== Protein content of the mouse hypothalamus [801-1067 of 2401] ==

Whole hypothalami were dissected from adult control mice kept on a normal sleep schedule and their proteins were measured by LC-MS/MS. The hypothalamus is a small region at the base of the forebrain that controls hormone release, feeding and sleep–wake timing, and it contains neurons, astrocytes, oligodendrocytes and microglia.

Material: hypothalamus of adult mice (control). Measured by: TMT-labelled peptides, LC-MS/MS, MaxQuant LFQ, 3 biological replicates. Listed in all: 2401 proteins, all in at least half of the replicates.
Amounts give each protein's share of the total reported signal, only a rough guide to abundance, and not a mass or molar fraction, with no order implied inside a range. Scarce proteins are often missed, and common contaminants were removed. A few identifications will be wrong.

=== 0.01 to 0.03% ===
Acaa2 (3-ketoacyl-CoA thiolase, mitochondrial); Acad9 (Complex I assembly factor ACAD9, mitochondrial); Acly (ATP-citrate synthase); Acot2/Acot1 (Acyl-coenzyme A thioesterase 2, mitochondrial); Acot9/Acot10 (Acyl-coenzyme A thioesterase 9, mitochondrial); Acp1 (Low molecular weight phosphotyrosine protein phosphatase); Acsbg1 (Long-chain-fatty-acid--CoA ligase ACSBG1); Adam22 (Disintegrin and metalloproteinase domain-containing protein 22); Adk (Adenosine kinase); Adss1 (Adenylosuccinate synthetase isozyme 1); Ahi1 (Jouberin); Ahsg (Alpha-2-HS-glycoprotein); Akap12 (A-kinase anchor protein 12); Akr1b8 (Aldose reductase-related protein 2); Aldh1l1 (Cytosolic 10-formyltetrahydrofolate dehydrogenase); Alg2 (Alpha-1,3/1,6-mannosyltransferase ALG2).
Ap3b2 (AP-3 complex subunit beta-2); Appl1 (DCC-interacting protein 13-alpha); Arl6ip1 (ADP-ribosylation factor-like protein 6-interacting protein 1); Arpc2 (Actin-related protein 2/3 complex subunit 2); Arpc5l (Actin-related protein 2/3 complex subunit 5-like protein); Atcay (Caytaxin); Atic (Bifunctional purine biosynthesis protein ATIC); Atp2b4 (Plasma membrane calcium-transporting ATPase 4); Atp6ap1 (V-type proton ATPase subunit S1); Atp6v1g1 (V-type proton ATPase subunit G 1); Atxn10 (Ataxin-10); Bcat1 (Branched-chain-amino-acid aminotransferase, cytosolic); Bsg (Basigin); Bsn (Protein bassoon); Cacna2d1 (Voltage-dependent calcium channel subunit alpha-2/delta-1); Cacna2d2 (Voltage-dependent calcium channel subunit alpha-2/delta-2).
Cacybp (Calcyclin-binding protein); Capns1 (Calpain small subunit 1); Capza1 (F-actin-capping protein subunit alpha-1); Cdc42bpb (Serine/threonine-protein kinase MRCK beta); Cdh2 (Cadherin-2); Cdk5 (Cyclin-dependent kinase 5); Cdv3 (Protein CDV3); Cfl2 (Cofilin-2); Chchd6 (MICOS complex subunit Mic25); Cirbp (Cold-inducible RNA-binding protein); Cops2 (COP9 signalosome complex subunit 2); Cops5 (COP9 signalosome complex subunit 5); Cops6 (COP9 signalosome complex subunit 6); Cops7a (COP9 signalosome complex subunit 7a); Crip2 (Cysteine-rich protein 2); Cryab (Alpha-crystallin B chain).
Csnk2a1 (Casein kinase II subunit alpha); Csnk2b (Casein kinase II subunit beta); Cstb (Cystatin-B); Ctnnb1 (Catenin beta-1); Ctnnd2 (Catenin delta-2); Cyfip2 (Cytoplasmic FMR1-interacting protein 2); Dbt (Lipoamide acyltransferase component of branched-chain alpha-keto acid dehydrogenase complex, mitochondrial); Dctn1 (Dynactin subunit 1); Ddc (Aromatic-L-amino-acid decarboxylase); Ddx3x/D1Pas1 (ATP-dependent RNA helicase DDX3X); Dhx9 (ATP-dependent RNA helicase A); Diras2 (GTP-binding protein Di-Ras2); Dld (Dihydrolipoyl dehydrogenase, mitochondrial); Dlg4 (Disks large homolog 4); Dmxl2 (DmX-like protein 2); Dnaja1 (DnaJ homolog subfamily A member 1).
Dnaja2 (DnaJ homolog subfamily A member 2); Dnajc6 (Auxilin); Dpp6 (A-type potassium channel modulatory protein DPP6); Dtd1 (D-aminoacyl-tRNA deacylase 1); Dynlrb1 (Dynein light chain roadblock-type 1); Eef1b (Elongation factor 1-beta); Ehd3 (EH domain-containing protein 3); Eif1/Eif1b (Eukaryotic translation initiation factor 1); Eif2s2 (Eukaryotic translation initiation factor 2 subunit 2); Eif4h (Eukaryotic translation initiation factor 4H); Elob (Elongin-B); Eloc (Elongin-C); Enoph1 (Enolase-phosphatase E1); Epb41l2 (Band 4.1-like protein 2); Epn1 (Epsin-1); Erh (Enhancer of rudimentary homolog).
Ermn (Ermin); Etnppl (Ethanolamine-phosphate phospho-lyase); Fabp7 (Fatty acid-binding protein, brain); Fahd2a (Oxaloacetate tautomerase Fahd2a, mitochondrial); Fkbp2 (Peptidyl-prolyl cis-trans isomerase FKBP2); Fkbp4 (Peptidyl-prolyl cis-trans isomerase FKBP4); Flot2 (Flotillin-2); Fus (RNA-binding protein FUS); Ganab (Neutral alpha-glucosidase AB); Gcsh (Glycine cleavage system H protein, mitochondrial); Gdap1 (Ganglioside-induced differentiation-associated protein 1); Get3 (ATPase GET3); Gk (Glycerol kinase); Gna11 (Guanine nucleotide-binding protein subunit alpha-11); Gnb5 (Guanine nucleotide-binding protein subunit beta-5); Gng7 (Guanine nucleotide-binding protein G(I)/G(S)/G(O) subunit gamma-7).
Gpd1 (Glycerol-3-phosphate dehydrogenase [NAD(+)], cytoplasmic); Gphn (Gephyrin); Gpx4 (Phospholipid hydroperoxide glutathione peroxidase GPX4); Grpel1 (GrpE protein homolog 1, mitochondrial); Gsk3b (Glycogen synthase kinase-3 beta); Hadhb (Trifunctional enzyme subunit beta, mitochondrial); Hdgfl3 (Hepatoma-derived growth factor-related protein 3); Hnrnpa0 (Heterogeneous nuclear ribonucleoprotein A0); Hnrnpab (Heterogeneous nuclear ribonucleoprotein A/B); Hpcal4 (Hippocalcin-like protein 4); Hsd17b10 (3-hydroxyacyl-CoA dehydrogenase type-2); Hyou1 (Hypoxia up-regulated protein 1); Ilf2 (Interleukin enhancer-binding factor 2); Inpp1 (Inositol polyphosphate 1-phosphatase); Inpp4a (Inositol polyphosphate-4-phosphatase type I A); Itm2c (Integral membrane protein 2C).
Ivd (Isovaleryl-CoA dehydrogenase, mitochondrial); Kdm2b (Lysine-specific demethylase 2B); Kif2a (Kinesin-like protein KIF2A); Klc2 (Kinesin light chain 2); Kras (GTPase KRas); Lancl2 (LanC-like protein 2); Lap3 (Cytosol aminopeptidase); Lgi1 (Leucine-rich glioma-inactivated protein 1); Lin7c (Protein lin-7 homolog C); Lmna (Prelamin-A/C); Lmnb1 (Lamin-B1); Lxn (Latexin); Lypla2 (Acyl-protein thioesterase 2); Mapk3 (Mitogen-activated protein kinase 3); Mapre2 (Microtubule-associated protein RP/EB family member 2); Mcts1/Mcts2 (Malignant T-cell-amplified sequence 1).
Mgll (Monoglyceride lipase); Micos10 (MICOS complex subunit Mic10); Mobp (Myelin-associated oligodendrocyte basic protein); Myl12b/Myl9 (Myosin regulatory light chain 12B); Naca (Nascent polypeptide-associated complex subunit alpha); Nap1l1 (Nucleosome assembly protein 1-like 1); Nap1l4 (Nucleosome assembly protein 1-like 4); Napa (Alpha-soluble NSF attachment protein); Nars1 (Asparagine--tRNA ligase, cytoplasmic); Nceh1 (Neutral cholesterol ester hydrolase 1); Nckap1 (Nck-associated protein 1); Ncl (Nucleolin); Ncs1 (Neuronal calcium sensor 1); Ndrg3 (Protein NDRG3); Nedd8 (Ubiquitin-like protein NEDD8); Nherf1 (Na(+)/H(+) exchange regulatory cofactor NHE-RF1).
Nlgn2 (Neuroligin-2); Nop58 (Nucleolar protein 58); Nsfl1c (NSFL1 cofactor p47); Nt5c (5'(3')-deoxyribonucleotidase, cytosolic type); Nudt3 (Diphosphoinositol polyphosphate phosphohydrolase 1); Nutf2 (Nuclear transport factor 2); Oxsm (3-oxoacyl-[acyl-carrier-protein] synthase, mitochondrial); P4hb (Protein disulfide-isomerase); Pabpc1 (Polyadenylate-binding protein 1); Pacs1 (Phosphofurin acidic cluster sorting protein 1); Paics (Bifunctional phosphoribosylaminoimidazole carboxylase/phosphoribosylaminoimidazole succinocarboxamide synthetase); Parp14 (Protein mono-ADP-ribosyltransferase PARP14); Pc (Pyruvate carboxylase, mitochondrial); Pcca (Propionyl-CoA carboxylase alpha chain, mitochondrial); Pde1b (Dual specificity calcium/calmodulin-dependent 3',5'-cyclic nucleotide phosphodiesterase 1B); Pdk3 ([Pyruvate dehydrogenase (acetyl-transferring)] kinase isozyme 3, mitochondrial).
Pfdn5 (Prefoldin subunit 5); Phpt1 (14 kDa phosphohistidine phosphatase); Phyhip (Phytanoyl-CoA hydroxylase-interacting protein); Plcb1 (1-phosphatidylinositol 4,5-bisphosphate phosphodiesterase beta-1); Plec (Plectin); Plxnc1 (Plexin-C1); Ppm1a (Protein phosphatase 1A); Ppme1 (Protein phosphatase methylesterase 1); Ppp1r7 (Protein phosphatase 1 regulatory subunit 7); Ppp5c (Serine/threonine-protein phosphatase 5); Praf2 (PRA1 family protein 2); Prep (Prolyl endopeptidase); Prkaca (cAMP-dependent protein kinase catalytic subunit alpha); Prkcb (Protein kinase C beta type); Prkce (Protein kinase C epsilon type); Prkcg (Protein kinase C gamma type).
Psat1 (Phosphoserine aminotransferase); Psd3 (PH and SEC7 domain-containing protein 3); Psma2 (Proteasome subunit alpha type-2); Psmb1 (Proteasome subunit beta type-1); Psmb3 (Proteasome subunit beta type-3); Psmb4 (Proteasome subunit beta type-4); Psmb5 (Proteasome subunit beta type-5); Psmc6 (26S proteasome regulatory subunit 10B); Psmd2 (26S proteasome non-ATPase regulatory subunit 2); Psmd7 (26S proteasome non-ATPase regulatory subunit 7); Ptprn (Receptor-type tyrosine-protein phosphatase-like N); Ptprn2 (Receptor-type tyrosine-protein phosphatase N2); Pvalb (Parvalbumin alpha); Pygm (Glycogen phosphorylase, muscle form); Rab21 (Ras-related protein Rab-21); Rab3b (Ras-related protein Rab-3B).
Rab5b (Ras-related protein Rab-5B); Rab5c (Ras-related protein Rab-5C); Rab6b (Ras-related protein Rab-6B); Rap1a (Ras-related protein Rap-1A); Rap2a (Ras-related protein Rap-2a); Rbmxl1 (RNA binding motif protein, X-linked-like-1); Rbx1 (E3 ubiquitin-protein ligase RBX1); Rdx (Radixin); Rgs6 (Regulator of G-protein signaling 6); Rida (2-iminobutanoate/2-iminopropanoate deaminase); RO60 (RNA-binding protein Ro60); Rpl10a (Large ribosomal subunit protein uL1); Rpl11 (Large ribosomal subunit protein uL5); Rpl13a (Large ribosomal subunit protein uL13); Rpl17 (Large ribosomal subunit protein uL22); Rpl18 (Large ribosomal subunit protein eL18).
Rpl18a (Large ribosomal subunit protein eL20); Rpl23 (Large ribosomal subunit protein uL14); Rpl24 (Large ribosomal subunit protein eL24); Rpl31 (Large ribosomal subunit protein eL31); Rpl32 (Large ribosomal subunit protein eL32); Rpl34 (Large ribosomal subunit protein eL34); Rpl35 (Large ribosomal subunit protein uL29); Rpl36a (Large ribosomal subunit protein eL42); Rpl5 (Large ribosomal subunit protein uL18); Rps15a (Small ribosomal subunit protein uS8); Rps23 (Small ribosomal subunit protein uS12); Rps27 (Small ribosomal subunit protein eS27); Rps5 (Small ribosomal subunit protein uS7); Rps9 (Small ribosomal subunit protein uS4); Rtcb (RNA-splicing ligase RtcB homolog); Ryr2 (Ryanodine receptor 2).
S100a1 (Protein S100-A1); Samm50 (Sorting and assembly machinery component 50 homolog); Sar1b (Small COPII coat GTPase SAR1B); Sars1 (Serine--tRNA ligase, cytoplasmic); Sccpdh (Saccharopine dehydrogenase-like oxidoreductase); Scg5 (Neuroendocrine protein 7B2); Sdhc (Succinate dehydrogenase cytochrome b560 subunit, mitochondrial); Septin4 (Septin-4); Serbp1 (SERPINE1 mRNA-binding protein 1); Sfpq (Splicing factor, proline- and glutamine-rich); Sh3bgrl (Adapter Sh3bgrl); Sh3gl1 (Endophilin-A2); Sh3glb2 (Endophilin-B2); Slc12a2 (Solute carrier family 12 member 2); Slc25a1 (Tricarboxylate transport protein, mitochondrial); Slc25a18 (Mitochondrial glutamate carrier 2).
Slc6a9 (Sodium- and chloride-dependent glycine transporter 1); Slc8a1 (Sodium/calcium exchanger 1); Snph (Syntaphilin); Snx12 (Sorting nexin-12); Snx3 (Sorting nexin-3); Spr (Sepiapterin reductase); Sult4a1 (Sulfotransferase 4A1); Sumo2 (Small ubiquitin-related modifier 2); Sv2b (Synaptic vesicle glycoprotein 2B); Syne1 (Nesprin-1); Syngap1 (Ras/Rap GTPase-activating protein SynGAP); Tardbp (TAR DNA-binding protein 43); Timm13 (Mitochondrial import inner membrane translocase subunit Tim13); Tomm20 (Mitochondrial import receptor subunit TOM20 homolog); Trio (Triple functional domain protein); Tst (Thiosulfate sulfurtransferase).
Tubb2b (Tubulin beta-2B chain); U2af1/U2af1l4 (Splicing factor U2AF 35 kDa subunit); Ube2m (NEDD8-conjugating enzyme Ubc12); Ubqln1 (Ubiquilin-1); Uchl3/Uchl4 (Ubiquitin carboxyl-terminal hydrolase isozyme L3); Vamp1 (Vesicle-associated membrane protein 1); Vbp1 (Prefoldin subunit 3); Vps26b (Vacuolar protein sorting-associated protein 26B); Vta1 (Vacuolar protein sorting-associated protein VTA1 homolog); Yars1 (Tyrosine--tRNA ligase, cytoplasmic); Ykt6 (Synaptobrevin homolog YKT6).